Title: Bos taurus AFG3L2, Mitochondrial inner membrane m-AAA protease component AFG3L2 [Q2KJI7]

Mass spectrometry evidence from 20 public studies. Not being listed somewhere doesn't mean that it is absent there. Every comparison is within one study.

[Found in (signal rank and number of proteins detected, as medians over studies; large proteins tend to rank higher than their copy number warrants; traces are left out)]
embryo	rank 76 of 1700 (1 study)
4-6 cell embryo	rank 98 of 1600 (1 study)
8-12 cell embryo	rank 110 of 1600 (1 study)
kidney	rank 260 of 5200 (1 study)
arcuate nucleus	rank 380 of 4300 (1 study)
blastocyst	rank 320 of 2200 (2 studies, 250 to 400)
rumen epithelium	rank 450 of 3000 (1 study)
oocytes	rank 240 of 840 (1 study)
sperm	rank 470 of 1700 (3 studies, 300 to 580)
myoblasts	rank 1300 of 4800 (1 study)
cerebral cortex	rank 680 of 1200 (1 study)
anterior pituitary	rank 1200 of 3800 (1 study)
MDBK cells (Bos taurus with Caprine alphaherpesvirus 1)	rank 1100 of 3100 (1 study)
MDBK cells	rank 1200 of 3100 (1 study)
endometrial epithelial cells	rank 1100 of 1700 (1 study)
submandibular gland	rank 1600 of 3100 (1 study)
testis	rank 2200 of 4400 (1 study)
granulosa cells	rank 2100 of 4100 (1 study)

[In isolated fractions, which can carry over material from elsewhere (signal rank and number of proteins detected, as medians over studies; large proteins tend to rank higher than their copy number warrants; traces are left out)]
heart, mitochondria	rank 190 of 3500 (1 study)
rod outer segments, membranes	rank 760 of 2900 (1 study)

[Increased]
primary bovine myoblast lines derived from skeletal muscle and expanded in culture | conventional differentiation medium vs undifferentiated myoblasts in myoblast medium | 1.4x (n=2)